Cfl1 Cofilin-1, Mus musculus (entries 1 to 231 of 695)

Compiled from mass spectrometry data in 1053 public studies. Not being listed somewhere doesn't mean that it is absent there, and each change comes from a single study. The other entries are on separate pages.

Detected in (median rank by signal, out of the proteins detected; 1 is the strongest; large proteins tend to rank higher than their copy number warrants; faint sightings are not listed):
- Hoxb8-derived macrophages; #4 of 5100 (2 studies, 3 to 4)
- small cell lung cancer cells; #6 of 5700 (1 study)
- splenic red pulp macrophages; #8 of 6400 (1 study)
- spleen T cells; #7 of 3300 (1 study)
- calvarial osteoblasts; #9 of 4800 (1 study)
- RAW264.7 cells (Mus musculus with Streptococcus suis); #7 of 2800 (1 study)
- bone marrow inflammatory monocytes; #12 of 6700 (1 study)
- mini-oocytes; #12 of 6000 (1 study)
- lung adenocarcinoma cells; #12 of 5500 (1 study)
- MutuDC cells; #13 of 6400 (1 study)
- cortical GFP-negative cells; #10 of 3900 (2 studies, 4 to 17)
- splenic CD4+ T cells; #7 of 1700 (1 study)
- renal proximal tubule cells; #8 of 2000 (1 study)
- forearm bone; #15 of 6400 (1 study)
- cultured microglia; #16 of 7000 (1 study)
- pancreatic cancer organoids; #14 of 5100 (1 study)
- frontal cortex; #13 of 4200 (3 studies, 11 to 33)
- bone marrow pro/pre-B cells; #13 of 4200 (1 study)
- peritoneal macrophages; #17 of 6800 (1 study)
- preMegE bone marrow progenitors; #14 of 4200 (1 study)
- tenocytes; #17 of 6200 (1 study)
- pelvis; #17 of 6100 (1 study)
- γδT17 cells; #17 of 6100 (1 study)
- alveolar macrophages; #14 of 4000 (1 study)
- spleen B cells; #18 of 5900 (2 studies, 12 to 23)
- activated splenocytes; #17 of 5000 (1 study)
- C2C12 myoblasts; #10 of 1700 (1 study)
- splenic marginal zone B cells; #17 of 4900 (1 study)
- marginal zone B cells; #17 of 4900 (1 study)
- naive CD8+ T cells; #17 of 4700 (2 studies, 16 to 18)
- CD4+ T cells; #20 of 6100 (9 studies, middle half 13 to 40)
- thymus; #23 of 7800 (3 studies, 9 to 30)
- neocortex; #19 of 5100 (1 study)
- pancreatic epithelial cells; #20 of 5400 (1 study)
- pre-B cells; #15 of 3000 (2 studies, 4 to 26)
- embryonic cerebral cortex; #22 of 6200 (2 studies, 17 to 26)
- LSK hematopoietic stem and progenitor cells; #11 of 1500 (1 study)
- iKras PDAC cells; #21 of 5100 (1 study)
- spleen; #23 of 6100 (13 studies, middle half 18 to 31)
- natural killer cells; #20 of 4600 (2 studies, 18 to 22)
- pluripotent stem cells; #25 of 7000 (1 study)
- microglia; #22 of 5600 (10 studies, middle half 15 to 49)
- BV-2 cells; #24 of 6000 (5 studies, 16 to 260)
- preosteoclasts; #24 of 5600 (1 study)
- T cells; #23 of 5100 (4 studies, 12 to 99)
- Hoxb8 progenitor cells; #23 of 4800 (1 study)
- spinal cord macrophages; #31 of 8400 (1 study)
- cytotoxic T cells; #28 of 6600 (5 studies, 12 to 33)
- preCFU-E bone marrow progenitors; #23 of 4400 (1 study)
- Hepa 1-6 cells; #28 of 6100 (2 studies, 23 to 32)
- calvaria; #24 of 4600 (1 study)
- primary neurons; #26 of 5000 (2 studies, 25 to 26)
- leukemia stem cells; #28 of 6100 (2 studies, 22 to 34)
- AML cells; #27 of 5600 (1 study)
- bEnd.3 cells; #26 of 5300 (2 studies, 4 to 49)
- NIH-3T3 cells; #24 of 4100 (10 studies, middle half 21 to 53)
- C2C12 cells; #26 of 4900 (3 studies, 9 to 98)
- neuroblastoma tumor; #34 of 8200 (2 studies, 27 to 42)
- Ba/F3 cells; #27 of 4900 (3 studies, 16 to 32)
- CD8+ T cells; #32 of 6500 (15 studies, middle half 18 to 58)
- activated B cells; #36 of 7800 (2 studies, 26 to 47)
- IMG microglial cells; #36 of 7700 (2 studies, 23 to 50)
- bone marrow-derived macrophages; #25 of 3600 (13 studies, middle half 14 to 55)
- activated T cells; #20 of 2300 (1 study)
- bone marrow monocytes; #27 of 4100 (1 study)
- Hoxb8-derived neutrophils; #27 of 3900 (1 study)
- blood myeloid cells; #34 of 6000 (1 study)
- mammary tumor cells; #23 of 2700 (1 study)
- hematopoietic progenitor cells; #36 of 6600 (1 study)
- immortalized bone marrow-derived macrophages; #30 of 4400 (5 studies, 18 to 90)
- bone marrow-derived macrophages (Mus musculus with Mycobacterium avium); #21 of 2100 (1 study)
- bone marrow stromal cells; #13 of 800 (1 study)
- GT1-7 cells; #28 of 3700 (1 study)
- head; #35 of 5800 (1 study)
- Renca cells; #14 of 920 (1 study)
- peritoneal exudate cells; #32 of 4700 (1 study)
- oocytes and preimplantation embryos; #24 of 2600 (1 study)
- MPC3 cells; #24 of 2500 (1 study)
- 3T3-L1 adipocytes; #26 of 3000 (1 study)
- full-grown oocytes; #27 of 3200 (2 studies, 9 to 45)
- spinal cord neural stem cells; #36 of 5400 (1 study)
- T-cell blasts; #32 of 4100 (1 study)
- NCU10K cells; #30 of 3600 (1 study)
- bone marrow-derived dendritic cells; #27 of 2900 (2 studies, 23 to 31)
- pericytes; #36 of 5000 (1 study)
- dentate gyrus; #32 of 3800 (2 studies, 29 to 34)
- cultured hippocampal neurons; #34 of 4400 (1 study)
- sublingual gland; #32 of 3900 (1 study)
- hepatoma cells; #48 of 8600 (1 study)
- pancreatic cancer cells; #44 of 7100 (1 study)
- Pfa1 embryonic fibroblasts; #23 of 1900 (1 study)
- mast cells; #43 of 6600 (1 study)
- medial prefrontal cortex; #26 of 2400 (1 study)
- bone marrow neutrophils; #35 of 3700 (4 studies, 30 to 37)
- embryonic fibroblasts; #40 of 4800 (26 studies, middle half 28 to 76)
- monocytic MDSCs; #25 of 1900 (1 study)
- osteoclasts; #34 of 3400 (1 study)
- spinal cord stem cell cultures; #41 of 4900 (1 study)
- B cells; #46 of 6000 (3 studies, 15 to 50)
- striatum; #41 of 4700 (11 studies, middle half 32 to 68)
- cardiac outflow tract; #48 of 6200 (1 study)
- corpus callosum; #44 of 5100 (2 studies, 26 to 61)
- CT26 cells; #28 of 2100 (1 study)
- lymph node T cells; #51 of 7000 (1 study)
- gonadal white adipocytes; #54 of 7600 (1 study)
- neural progenitor cells; #30 of 2400 (3 studies, 26 to 110)
- RIL-175 cells; #27 of 1900 (1 study)
- fetal liver HSPCs; #38 of 3800 (1 study)
- Paneth cells; #42 of 4600 (1 study)
- PMJ2-R cells; #12 of 370 (1 study)
- immortalized macrophages; #37 of 3400 (2 studies, 25 to 49)
- naive CD4+ T cells; #31 of 2300 (2 studies, 14 to 48)
- cancer-associated fibroblasts; #48 of 5500 (1 study)
- cortico-hippocampal neurons; #41 of 3800 (1 study)
- blood basophils; #41 of 3700 (1 study)
- astrocytes; #56 of 6800 (2 studies, 33 to 79)
- primary myoblasts; #48 of 5000 (2 studies, 35 to 62)
- cortical neurons; #48 of 4900 (9 studies, middle half 25 to 57)
- blood progenitor cells; #63 of 8300 (1 study)
- skin fibroblasts; #51 of 5400 (1 study)
- gastruloids; #50 of 5000 (1 study)
- RAW264.7 cells; #50 of 4900 (5 studies, 21 to 200)
- Paneth cells (Mus musculus with Salmonella enterica); #49 of 4600 (1 study)
- embryonic stem cells; #51 of 4900 (25 studies, middle half 34 to 95)
- bone marrow; #49 of 4400 (4 studies, 37 to 70)
- neural stem cells; #44 of 3600 (4 studies, 21 to 120)
- lung neutrophils; #48 of 4000 (2 studies, 23 to 72)
- brainstem; #53 of 5000 (2 studies, 34 to 72)
- cochlea; #27 of 1300 (1 study)
- CLU177 cells; #49 of 4100 (1 study)
- bone marrow-derived dendritic cells (Mus musculus with Murine coronavirus); #39 of 2600 (1 study)
- retinal progenitor cells; #54 of 4700 (1 study)
- midbrain; #56 of 5100 (1 study)
- metaphase II oocytes; #32 of 1600 (1 study)
- late 1-cell embryo; #59 of 5200 (2 studies, 46 to 72)
- MII oocytes; #50 of 3800 (4 studies, 44 to 130)
- cortical neurons (Mus musculus with West Nile virus); #58 of 4800 (1 study)
- embryo; #62 of 5400 (2 studies, 37 to 86)
- spermatocytes; #70 of 7000 (1 study)
- embryo head; #72 of 7400 (1 study)
- late 2-cell embryo; #61 of 5200 (2 studies, 50 to 72)
- ovary; #72 of 6900 (2 studies, 41 to 100)
- spinal cord; #50 of 3300 (6 studies, 34 to 120)
- liver-recruited macrophages; #59 of 4600 (1 study)
- round spermatids; #68 of 6100 (2 studies, 57 to 79)
- Pfa1 cells; #56 of 4100 (1 study)
- kidney medullary cells; #57 of 4200 (1 study)
- Hoxb8-FL cells; #45 of 2600 (1 study)
- mIMCD-3 cells; #63 of 5100 (2 studies, 56 to 70)
- J774A.1 cells; #50 of 3200 (2 studies, 45 to 56)
- AML12 cells; #56 of 3900 (2 studies, 27 to 85)
- glomeruli; #90 of 9700 (1 study)
- hippocampus; #58 of 4000 (50 studies, middle half 41 to 88)
- muscle stem cells; #70 of 5900 (2 studies, 37 to 100)
- morula; #46 of 2400 (4 studies, 31 to 55)
- granulosa cells; #53 of 3200 (1 study)
- prefrontal cortex; #70 of 5600 (4 studies, 44 to 210)
- germinal vesicle oocytes; #58 of 3800 (2 studies, 30 to 86)
- LLC cells; #70 of 5500 (1 study)
- epididymal white adipose tissue; #65 of 4600 (4 studies, 42 to 160)
- dentate gyrus granule cell layer; #59 of 3700 (1 study)
- 2-cell embryo; #42 of 1800 (2 studies, 36 to 48)
- brain; #66 of 4400 (47 studies, middle half 46 to 130)
- cerebellum; #58 of 3400 (13 studies, middle half 38 to 110)
- forebrain excitatory neurons; #68 of 4700 (1 study)
- forepaw; #59 of 3500 (1 study)
- cerebral cortex; #68 of 4400 (16 studies, middle half 48 to 130)
- 1-cell embryo; #46 of 2000 (2 studies, 33 to 59)
- back skin; #62 of 3600 (1 study)
- cortex; #52 of 2500 (5 studies, 33 to 190)
- cortical cultures; #54 of 2700 (2 studies, 46 to 61)
- blastocyst; #67 of 4200 (5 studies, 45 to 110)
- hippocampal CA pyramidal cell layer; #65 of 3800 (1 study)
- Purkinje cells; #56 of 2600 (1 study)
- kidney abscess (Mus musculus with Staphylococcus aureus); #50 of 2100 (1 study)
- cecum; #71 of 4200 (1 study)
- motor cortex; #50 of 2100 (1 study)
- neural retina; #87 of 6200 (2 studies, 79 to 95)
- E0771 cells; #86 of 6000 (1 study)
- lymph node fibroblastic reticular cells; #59 of 2800 (1 study)
- cortical cultures (Mus musculus with Human alphaherpesvirus 1); #72 of 4100 (1 study)
- lung fibroblasts; #95 of 7100 (1 study)
- lung tumor-derived cells; #48 of 1800 (1 study)
- visceral adipose tissue; #90 of 6300 (2 studies, 77 to 100)
- macrophages; #85 of 5500 (2 studies, 37 to 130)
- C2C12 myotubes; #70 of 3700 (4 studies, 22 to 140)
- 8-cell embryo; #50 of 1900 (4 studies, 33 to 71)
- hypothalamus; #70 of 3600 (10 studies, middle half 56 to 83)
- mesangial cells; #70 of 3500 (1 study)
- Th17 cells; #81 of 4600 (2 studies, 28 to 130)
- hippocampal neurons; #100 of 7300 (2 studies, 83 to 120)
- colon; #70 of 3300 (12 studies, middle half 62 to 80)
- hippocampal slice culture; #51 of 1800 (1 study)
- MC3T3 cells; #27 of 480 (1 study)
- intestinal organoids; #84 of 4600 (3 studies, 59 to 190)
- 4-cell embryo; #52 of 1700 (4 studies, 32 to 59)
- femur; #78 of 3700 (2 studies, 16 to 140)
- liver endothelial cells; #82 of 4100 (1 study)
- ML-1 cells; #110 of 7000 (1 study)
- forebrain; #90 of 4700 (2 studies, 39 to 140)
- Y1 cells; #77 of 3400 (1 study)
- muscle satellite cells; #69 of 2700 (1 study)
- somites; #120 of 7500 (1 study)
- reprogrammed hepatocytes; #84 of 3800 (1 study)
- liver sinusoidal endothelial cells; #110 of 6500 (1 study)
- suprachiasmatic nucleus; #53 of 1500 (1 study)
- oocytes; #61 of 2000 (9 studies, middle half 52 to 84)
- mixed forebrain culture; #79 of 3300 (1 study)
- somatosensory cortex; #22 of 250 (1 study)
- lung; #100 of 5000 (22 studies, middle half 82 to 120)
- Neuro-2a cells; #84 of 3500 (3 studies, 54 to 530)
- posterior presomitic mesoderm; #120 of 7400 (1 study)
- pancreatic islets; #110 of 5500 (7 studies, 44 to 340)
- thalamus; #100 of 5200 (2 studies, 61 to 140)
- caudate putamen; #55 of 1500 (1 study)
- testis; #100 of 4800 (10 studies, middle half 60 to 120)
- intestine; #110 of 6000 (4 studies, 68 to 1200)
- intestinal dendritic cells; #35 of 580 (1 study)
- glomerulus; #94 of 4100 (4 studies, 45 to 180)
- anterior presomitic mesoderm; #130 of 7500 (1 study)
- lung tumor; #110 of 5000 (2 studies, 65 to 150)
- small mesenteric artery; #49 of 1100 (1 study)
- stomach; #130 of 7700 (3 studies, 75 to 210)
- induced regulatory T cells; #93 of 3800 (1 study)
- ventral mesencephalon; #58 of 1500 (1 study)
- colonic mucus; #59 of 1500 (1 study)
- fibroblasts; #120 of 6400 (2 studies, 92 to 160)
- colon crypt stem cells; #63 of 1600 (1 study)
- LM3 cells; #120 of 5800 (1 study)
- hematopoietic stem cells; #62 of 1500 (3 studies, 56 to 87)
- B16 cells; #120 of 5600 (1 study)